Prefoldin subunit 3 (I79_014862), Cricetulus griseus [G3HV83]

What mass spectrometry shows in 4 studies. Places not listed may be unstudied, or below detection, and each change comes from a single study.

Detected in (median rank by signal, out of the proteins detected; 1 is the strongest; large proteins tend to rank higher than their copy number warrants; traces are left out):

* CHO-K1GS cells | no. 1600 of 4700 (1 study)
* CHO-K1 cells | no. 1700 of 4400 (3 studies, 1200 to 1800)

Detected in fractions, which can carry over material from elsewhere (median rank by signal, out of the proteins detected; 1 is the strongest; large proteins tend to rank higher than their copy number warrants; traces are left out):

* CHO cells, subcellular fractions pooled | no. 780 of 4600 (1 study)